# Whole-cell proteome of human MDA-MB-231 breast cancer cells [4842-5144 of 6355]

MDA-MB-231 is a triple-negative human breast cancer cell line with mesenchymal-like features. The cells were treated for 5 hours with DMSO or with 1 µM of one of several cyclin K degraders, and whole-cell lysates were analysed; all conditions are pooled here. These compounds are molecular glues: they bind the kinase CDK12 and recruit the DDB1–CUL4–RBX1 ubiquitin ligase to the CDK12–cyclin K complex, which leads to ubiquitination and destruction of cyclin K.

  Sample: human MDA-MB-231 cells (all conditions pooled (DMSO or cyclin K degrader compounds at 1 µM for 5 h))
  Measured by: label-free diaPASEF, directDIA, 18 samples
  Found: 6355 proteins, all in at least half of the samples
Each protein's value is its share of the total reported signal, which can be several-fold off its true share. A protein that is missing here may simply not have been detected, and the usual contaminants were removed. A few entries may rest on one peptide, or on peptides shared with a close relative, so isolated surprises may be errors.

  PRPH, Peripherin; 18 ppm
  HDDC3, Guanosine-3',5'-bis(diphosphate) 3'-pyrophosphohydrolase MESH1; 18 ppm
  WDR47, WD repeat-containing protein 47; 18 ppm
  SLC20A1, Sodium-dependent phosphate transporter 1; 18 ppm
  SUDS3, Sin3 histone deacetylase corepressor complex component SDS3; 18 ppm
  CPTP, Ceramide-1-phosphate transfer protein; 18 ppm
  TGFBR2, TGF-beta receptor type-2; 18 ppm
  BCKDHB, 2-oxoisovalerate dehydrogenase subunit beta, mitochondrial; 18 ppm
  ENPP4, Bis(5'-adenosyl)-triphosphatase ENPP4; 18 ppm
  SP3, Transcription factor Sp3; 18 ppm
  MAIP1, m-AAA protease-interacting protein 1, mitochondrial; 18 ppm
  DHX40, Probable ATP-dependent RNA helicase DHX40; 18 ppm
  C8orf33, UPF0488 protein C8orf33; 18 ppm
  SMG1, Serine/threonine-protein kinase SMG1; 18 ppm
  AGAP3, Arf-GAP with GTPase, ANK repeat and PH domain-containing protein 3; 18 ppm
  HDAC6, Protein deacetylase HDAC6; 18 ppm
  PFKFB3, 6-phosphofructo-2-kinase/fructose-2,6-bisphosphatase 3; 18 ppm
  CRELD2, Protein disulfide isomerase CRELD2; 18 ppm
  RAPGEF6, Rap guanine nucleotide exchange factor 6; 18 ppm
  HNRNPA1L2, Heterogeneous nuclear ribonucleoprotein A1-like 2; 17 ppm
  SPIN2A/SPIN2B, Spindlin-2A; 17 ppm
  ATP13A3, Polyamine-transporting ATPase 13A3; 17 ppm
  ETFDH, Electron transfer flavoprotein-ubiquinone oxidoreductase, mitochondrial; 17 ppm
  PARP12, Protein mono-ADP-ribosyltransferase PARP12; 17 ppm
  LMTK2, Serine/threonine-protein kinase LMTK2; 17 ppm
  MLPH, Melanophilin; 17 ppm
  MED22, Mediator of RNA polymerase II transcription subunit 22; 17 ppm
  C2orf49, Ashwin; 17 ppm
  UBP1, Upstream-binding protein 1; 17 ppm
  MYO9B, Unconventional myosin-IXb; 17 ppm
  C6orf47, Uncharacterized protein C6orf47; 17 ppm
  HJURP, Holliday junction recognition protein; 17 ppm
  TTC5, Tetratricopeptide repeat protein 5; 17 ppm
  INPP5K, Inositol polyphosphate 5-phosphatase K; 17 ppm
  NKIRAS1, NF-kappa-B inhibitor-interacting Ras-like protein 1; 17 ppm
  WWC1, Protein KIBRA; 17 ppm
  TMEM163, Transmembrane protein 163; 17 ppm
  TIMP3, Metalloproteinase inhibitor 3; 17 ppm
  ZNF346, Zinc finger protein 346; 17 ppm
  MAF1, Repressor of RNA polymerase III transcription MAF1 homolog; 17 ppm
  STING1, Stimulator of interferon genes protein; 17 ppm
  CCDC85C, Coiled-coil domain-containing protein 85C; 17 ppm
  SIRT5, NAD-dependent protein deacylase sirtuin-5, mitochondrial; 17 ppm
  MTRES1, Mitochondrial transcription rescue factor 1; 17 ppm
  NKIRAS2, NF-kappa-B inhibitor-interacting Ras-like protein 2; 17 ppm
  NDUFAF3, NADH dehydrogenase [ubiquinone] 1 alpha subcomplex assembly factor 3; 17 ppm
  UQCRQ, Cytochrome b-c1 complex subunit 8; 17 ppm
  YIF1B, Protein YIF1B; 17 ppm
  SRR, Serine racemase; 17 ppm
  DHRSX, Polyprenol dehydrogenase; 17 ppm
  MTRR, Methionine synthase reductase; 17 ppm
  SNX7, Sorting nexin-7; 17 ppm
  LIN54, Protein lin-54 homolog; 17 ppm
  TBC1D24, TBC1 domain family member 24; 17 ppm
  MT-ND2, NADH-ubiquinone oxidoreductase chain 2; 17 ppm
  SKA3, Spindle and kinetochore-associated protein 3; 17 ppm
  NME2P1, Putative nucleoside diphosphate kinase; 17 ppm
  C1orf174, UPF0688 protein C1orf174; 17 ppm
  TAP2, Antigen peptide transporter 2; 17 ppm
  CEP250, Centrosome-associated protein CEP250; 17 ppm
  FNBP4, Formin-binding protein 4; 17 ppm
  OSBPL11, Oxysterol-binding protein-related protein 11; 17 ppm
  MZT2B, Mitotic-spindle organizing protein 2B; 17 ppm
  DHX37, Probable ATP-dependent RNA helicase DHX37; 17 ppm
  SMAD5, Mothers against decapentaplegic homolog 5; 17 ppm
  BRAP, BRCA1-associated protein; 17 ppm
  PNKD, Probable thioesterase PNKD; 17 ppm
  PIP4P2, Type 2 phosphatidylinositol 4,5-bisphosphate 4-phosphatase; 17 ppm
  CEP43, Centrosomal protein 43; 17 ppm
  CENPV, Centromere protein V; 17 ppm
  KATNAL1, Katanin p60 ATPase-containing subunit A-like 1; 17 ppm
  STEAP3, Metalloreductase STEAP3; 17 ppm
  UNC119, Protein unc-119 homolog A; 17 ppm
  EVPL, Envoplakin; 17 ppm
  CENPS, Centromere protein S; 17 ppm
  C1GALT1C1, C1GALT1-specific chaperone 1; 17 ppm
  FAM98C, Protein FAM98C; 17 ppm
  TRMT13, tRNA:m(4)X modification enzyme TRM13 homolog; 17 ppm
  RNF4, E3 ubiquitin-protein ligase RNF4; 17 ppm
  SENP1, Sentrin-specific protease 1; 17 ppm
  ADAM15, Disintegrin and metalloproteinase domain-containing protein 15; 17 ppm
  IP6K1, Inositol hexakisphosphate kinase 1; 17 ppm
  HAX1, HCLS1-associated protein X-1; 17 ppm
  DDHD1, Phospholipase DDHD1; 17 ppm
  TSPAN14, Tetraspanin-14; 17 ppm
  ERF, ETS domain-containing transcription factor ERF; 17 ppm
  ARL14EP, ARL14 effector protein; 17 ppm
  PSD3, PH and SEC7 domain-containing protein 3; 17 ppm
  YEATS4, YEATS domain-containing protein 4; 17 ppm
  MAX, Protein max; 17 ppm
  ELMOD2, ELMO domain-containing protein 2; 17 ppm
  TMT1A, Thiol S-methyltransferase TMT1A; 17 ppm
  TBPL1, TATA box-binding protein-like 1; 17 ppm
  C1orf52, UPF0690 protein C1orf52; 17 ppm
  BAZ1B, Tyrosine-protein kinase BAZ1B; 17 ppm
  PDPR, Pyruvate dehydrogenase phosphatase regulatory subunit, mitochondrial; 17 ppm
  TRIM4, E3 ubiquitin-protein ligase TRIM4; 17 ppm
  BRD7, Bromodomain-containing protein 7; 17 ppm
  CAPN7, Calpain-7; 17 ppm
  TRAM1, Translocating chain-associated membrane protein 1; 17 ppm
  CYBRD1, Plasma membrane ascorbate-dependent reductase CYBRD1; 17 ppm
  PLAT, Tissue-type plasminogen activator; 17 ppm
  AMOTL2, Angiomotin-like protein 2; 17 ppm
  CFAP36, Cilia- and flagella-associated protein 36; 17 ppm
  TPCN1, Two pore channel protein 1; 17 ppm
  NPEPL1, Probable aminopeptidase NPEPL1; 17 ppm
  ATF2, Cyclic AMP-dependent transcription factor ATF-2; 17 ppm
  HDHD5, Haloacid dehalogenase-like hydrolase domain-containing 5; 17 ppm
  NAGA, Alpha-N-acetylgalactosaminidase; 17 ppm
  PPCDC, Phosphopantothenoylcysteine decarboxylase; 17 ppm
  BCL2L12, Bcl-2-like protein 12; 17 ppm
  SEC62, Translocation protein SEC62; 17 ppm
  GNA15, Guanine nucleotide-binding protein subunit alpha-15; 17 ppm
  GLE1, mRNA export factor GLE1; 16 ppm
  VTI1A, Vesicle transport through interaction with t-SNAREs homolog 1A; 16 ppm
  MCU, Calcium uniporter protein, mitochondrial; 16 ppm
  ATP6V0C, V-type proton ATPase 16 kDa proteolipid subunit c; 16 ppm
  ZCRB1, Zinc finger CCHC-type and RNA-binding motif-containing protein 1; 16 ppm
  NMRAL1, NmrA-like family domain-containing protein 1; 16 ppm
  TSC22D2, TSC22 domain family protein 2; 16 ppm
  SSNA1, Microtubule nucleation factor SSNA1; 16 ppm
  TMED3, Transmembrane emp24 domain-containing protein 3; 16 ppm
  STK3, Serine/threonine-protein kinase 3; 16 ppm
  SMAD4, Mothers against decapentaplegic homolog 4; 16 ppm
  CENPU, Centromere protein U; 16 ppm
  NCOA4, Nuclear receptor coactivator 4; 16 ppm
  GTPBP3, 5-taurinomethyluridine-[tRNA] synthase subunit GTPB3, mitochondrial; 16 ppm
  AGTPBP1, Cytosolic carboxypeptidase 1; 16 ppm
  PPP2R5A, Serine/threonine-protein phosphatase 2A 56 kDa regulatory subunit alpha isoform; 16 ppm
  MCAT, Malonyl-CoA-acyl carrier protein transacylase, mitochondrial; 16 ppm
  TSPYL5, Testis-specific Y-encoded-like protein 5; 16 ppm
  ATRIP, ATR-interacting protein; 16 ppm
  B3GAT3, Galactosylgalactosylxylosylprotein 3-beta-glucuronosyltransferase 3; 16 ppm
  SEPHS2, Selenide, water dikinase 2; 16 ppm
  HARS2, Histidine--tRNA ligase, mitochondrial; 16 ppm
  BAK1, Bcl-2 homologous antagonist/killer; 16 ppm
  SIMC1, SUMO-interacting motif-containing protein 1; 16 ppm
  GMEB2, Glucocorticoid modulatory element-binding protein 2; 16 ppm
  BAZ1A, Bromodomain adjacent to zinc finger domain protein 1A; 16 ppm
  MSMO1, Methylsterol monooxygenase 1; 16 ppm
  UBTD2/UBTD1, Ubiquitin domain-containing protein 2; 16 ppm
  MEAF6, Chromatin modification-related protein MEAF6; 16 ppm
  RETREG2, Reticulophagy regulator 2; 16 ppm
  MRPL51, Large ribosomal subunit protein mL51; 16 ppm
  EAF1, ELL-associated factor 1; 16 ppm
  ZCCHC3, Zinc finger CCHC domain-containing protein 3; 16 ppm
  NDC1, Nucleoporin NDC1; 16 ppm
  BAZ2A, Bromodomain adjacent to zinc finger domain protein 2A; 16 ppm
  KDELR1, ER lumen protein-retaining receptor 1; 16 ppm
  TFDP1, Transcription factor Dp-1; 16 ppm
  CNOT8, CCR4-NOT transcription complex subunit 8; 16 ppm
  EP400, E1A-binding protein p400; 16 ppm
  NSMCE3, Non-structural maintenance of chromosomes element 3 homolog; 16 ppm
  TBC1D22A, TBC1 domain family member 22A; 16 ppm
  ASMTL, Probable bifunctional dTTP/UTP pyrophosphatase/methyltransferase protein; 16 ppm
  TFB2M, Dimethyladenosine transferase 2, mitochondrial; 16 ppm
  RAB2B, Ras-related protein Rab-2B; 16 ppm
  NFKBIB, NF-kappa-B inhibitor beta; 16 ppm
  JMJD1C, Probable JmjC domain-containing histone demethylation protein 2C; 16 ppm
  WIPF1, WAS/WASL-interacting protein family member 1; 16 ppm
  TLK1, Serine/threonine-protein kinase tousled-like 1; 16 ppm
  PXDN, Peroxidasin homolog; 16 ppm
  MED10, Mediator of RNA polymerase II transcription subunit 10; 16 ppm
  PMS2P11, Putative postmeiotic segregation increased 2-like protein 11; 16 ppm
  SRRD, SRR1-like protein; 16 ppm
  HINT3, Adenosine 5'-monophosphoramidase HINT3; 16 ppm
  MFGE8, Lactadherin; 16 ppm
  KXD1, KxDL motif-containing protein 1; 16 ppm
  EDEM3, ER degradation-enhancing alpha-mannosidase-like protein 3; 16 ppm
  MIB1, E3 ubiquitin-protein ligase MIB1; 16 ppm
  GTSE1, G2 and S phase-expressed protein 1; 16 ppm
  TRIM5, Tripartite motif-containing protein 5; 16 ppm
  WASH6P, WAS protein family homolog 6; 16 ppm
  URGCP, Up-regulator of cell proliferation; 16 ppm
  POLR3F, DNA-directed RNA polymerase III subunit RPC6; 16 ppm
  SLC4A7, Sodium bicarbonate cotransporter 3; 16 ppm
  PLEKHG3, Pleckstrin homology domain-containing family G member 3; 16 ppm
  FBXO3, F-box only protein 3; 16 ppm
  CDK17, Cyclin-dependent kinase 17; 16 ppm
  ABT1, Activator of basal transcription 1; 16 ppm
  DAG1, Dystroglycan 1; 16 ppm
  LIMD2, LIM domain-containing protein 2; 16 ppm
  NOM1, Nucleolar MIF4G domain-containing protein 1; 16 ppm
  GTPBP10, GTP-binding protein 10; 16 ppm
  TAF7, Transcription initiation factor TFIID subunit 7; 16 ppm
  SASS6, Spindle assembly abnormal protein 6 homolog; 16 ppm
  ZNHIT3, Zinc finger HIT domain-containing protein 3; 16 ppm
  TUFT1, Tuftelin; 16 ppm
  NTAN1, Protein N-terminal asparagine amidohydrolase; 16 ppm
  C12orf57, Protein C10; 16 ppm
  RB1CC1, RB1-inducible coiled-coil protein 1; 16 ppm
  KDM5C, Lysine-specific demethylase 5C; 16 ppm
  TTPAL, Alpha-tocopherol transfer protein-like; 16 ppm
  MORC2, ATPase MORC2; 16 ppm
  PUS3, tRNA pseudouridine(38/39) synthase; 16 ppm
  RAB31, Ras-related protein Rab-31; 16 ppm
  ORC2, Origin recognition complex subunit 2; 16 ppm
  ABCC4, ATP-binding cassette sub-family C member 4; 16 ppm
  SLC35A4, SLC35A4 upstream open reading frame protein; 16 ppm
  L3HYPDH, Trans-3-hydroxy-L-proline dehydratase; 16 ppm
  DOCK10, Dedicator of cytokinesis protein 10; 16 ppm
  POLR2D, DNA-directed RNA polymerase II subunit RPB4; 15 ppm
  RASA3, Ras GTPase-activating protein 3; 15 ppm
  SNX24, Sorting nexin-24; 15 ppm
  TBP, TATA-box-binding protein; 15 ppm
  RBL1, Retinoblastoma-like protein 1; 15 ppm
  FBXO7, F-box only protein 7; 15 ppm
  PNPLA2, Patatin-like phospholipase domain-containing protein 2; 15 ppm
  TRAPPC10, Trafficking protein particle complex subunit 10; 15 ppm
  MAML1, Mastermind-like protein 1; 15 ppm
  GALNT4, Polypeptide N-acetylgalactosaminyltransferase 4; 15 ppm
  GRK2, Beta-adrenergic receptor kinase 1; 15 ppm
  DLG4, Disks large homolog 4; 15 ppm
  TEX30, Testis-expressed protein 30; 15 ppm
  NOA1, Nitric oxide-associated protein 1; 15 ppm
  SLC30A9, Proton-coupled zinc antiporter SLC30A9, mitochondrial; 15 ppm
  SSX2IP, Afadin- and alpha-actinin-binding protein; 15 ppm
  KLF16, Krueppel-like factor 16; 15 ppm
  SLMAP, Sarcolemmal membrane-associated protein; 15 ppm
  GTF2E2, Transcription initiation factor IIE subunit beta; 15 ppm
  RPP25, Ribonuclease P protein subunit p25; 15 ppm
  SCML2, Sex comb on midleg-like protein 2; 15 ppm
  FADS1, Acyl-CoA (8-3)-desaturase; 15 ppm
  KIRREL1, Kin of IRRE-like protein 1; 15 ppm
  KIF1C, Kinesin-like protein KIF1C; 15 ppm
  HPS6, BLOC-2 complex member HPS6; 15 ppm
  PRKAR2B, cAMP-dependent protein kinase type II-beta regulatory subunit; 15 ppm
  HLA-DMA, HLA class II histocompatibility antigen, DM alpha chain; 15 ppm
  CHPF2, Chondroitin sulfate glucuronyltransferase; 15 ppm
  SELENOI, Ethanolaminephosphotransferase 1; 15 ppm
  RHOBTB3, Rho-related BTB domain-containing protein 3; 15 ppm
  TSC1, Hamartin; 15 ppm
  MRPS24, Small ribosomal subunit protein uS3m; 15 ppm
  MRPL54, Large ribosomal subunit protein mL54; 15 ppm
  INTS5, Integrator complex subunit 5; 15 ppm
  KBTBD4, Kelch repeat and BTB domain-containing protein 4; 15 ppm
  F8A1, 40-kDa huntingtin-associated protein; 15 ppm
  CRTC2, CREB-regulated transcription coactivator 2; 15 ppm
  PTCD1, Pentatricopeptide repeat-containing protein 1, mitochondrial; 15 ppm
  CYB5A, Cytochrome b5; 15 ppm
  EVI5L, EVI5-like protein; 15 ppm
  ALDH3A1, Aldehyde dehydrogenase, dimeric NADP-preferring; 15 ppm
  KNOP1, Lysine-rich nucleolar protein 1; 15 ppm
  B4GALT7, Beta-1,4-galactosyltransferase 7; 15 ppm
  SNX15, Sorting nexin-15; 15 ppm
  KLF4, Krueppel-like factor 4; 15 ppm
  ORC5, Origin recognition complex subunit 5; 15 ppm
  RAD1, Cell cycle checkpoint protein RAD1; 15 ppm
  TCEAL4, Transcription elongation factor A protein-like 4; 15 ppm
  TIMP2, Metalloproteinase inhibitor 2; 15 ppm
  USP3, Ubiquitin carboxyl-terminal hydrolase 3; 15 ppm
  TP53I3, Quinone oxidoreductase PIG3; 15 ppm
  RYBP, RING1 and YY1-binding protein; 15 ppm
  RMND5A, E3 ubiquitin-protein transferase RMND5A; 15 ppm
  SLC7A6OS, Probable RNA polymerase II nuclear localization protein SLC7A6OS; 15 ppm
  PARD6B, Partitioning defective 6 homolog beta; 15 ppm
  NECTIN3, Nectin-3; 15 ppm
  TANGO6, Transport and Golgi organization protein 6 homolog; 15 ppm
  ASB6, Ankyrin repeat and SOCS box protein 6; 15 ppm
  CASC3, Protein CASC3; 15 ppm
  CMIP, C-Maf-inducing protein; 15 ppm
  EP300, Histone acetyltransferase p300; 15 ppm
  MT1F, Metallothionein-1F; 15 ppm
  GHITM, Growth hormone-inducible transmembrane protein; 15 ppm
  ITM2B, Integral membrane protein 2B; 15 ppm
  CDC25C, M-phase inducer phosphatase 3; 15 ppm
  CLASRP, CLK4-associating serine/arginine rich protein; 15 ppm
  DHODH, Dihydroorotate dehydrogenase (quinone), mitochondrial; 15 ppm
  KHDC4, KH homology domain-containing protein 4; 15 ppm
  POP5, Ribonuclease P/MRP protein subunit POP5; 15 ppm
  CHAC2, Glutathione-specific gamma-glutamylcyclotransferase 2; 15 ppm
  ISCA2, Iron-sulfur cluster assembly 2 homolog, mitochondrial; 15 ppm
  GLIPR2, Golgi-associated plant pathogenesis-related protein 1; 15 ppm
  CSNK1E, Casein kinase I isoform epsilon; 15 ppm
  SFXN2, Sideroflexin-2; 15 ppm
  UNC50, Protein unc-50 homolog; 15 ppm
  SYDE1, Rho GTPase-activating protein SYDE1; 15 ppm
  GTF3C2, General transcription factor 3C polypeptide 2; 15 ppm
  ING4, Inhibitor of growth protein 4; 15 ppm
  CLSPN, Claspin; 15 ppm
  RILPL1, RILP-like protein 1; 15 ppm
  ALG13, UDP-N-acetylglucosamine transferase subunit ALG13; 15 ppm
  TRAPPC13, Trafficking protein particle complex subunit 13; 15 ppm
  GABARAPL2, Gamma-aminobutyric acid receptor-associated protein-like 2; 15 ppm
  ARID2, AT-rich interactive domain-containing protein 2; 15 ppm
  DHX35, Probable ATP-dependent RNA helicase DHX35; 15 ppm
  TRIM3, Tripartite motif-containing protein 3; 15 ppm
  MRPL52, Large ribosomal subunit protein mL52; 15 ppm
  SVBP, Small vasohibin-binding protein; 15 ppm
  NFKBIE, NF-kappa-B inhibitor epsilon; 15 ppm
  ABHD6, Monoacylglycerol lipase ABHD6; 15 ppm
  DTX3L, E3 ubiquitin-protein ligase DTX3L; 15 ppm
  PMM1, Phosphomannomutase 1; 15 ppm
  PTPN2, Tyrosine-protein phosphatase non-receptor type 2; 15 ppm
  C1orf122, Uncharacterized protein C1orf122; 15 ppm
  BACH1, Transcription regulator protein BACH1; 15 ppm
  STK11, Serine/threonine-protein kinase STK11; 15 ppm
  UVRAG, UV radiation resistance-associated gene protein; 15 ppm
  GDAP2, Ganglioside-induced differentiation-associated protein 2; 15 ppm
  CACUL1, CDK2-associated and cullin domain-containing protein 1; 15 ppm
  RANBP10, Ran-binding protein 10; 15 ppm
  PDE4DIP, Myomegalin; 15 ppm
  STX2, Syntaxin-2; 15 ppm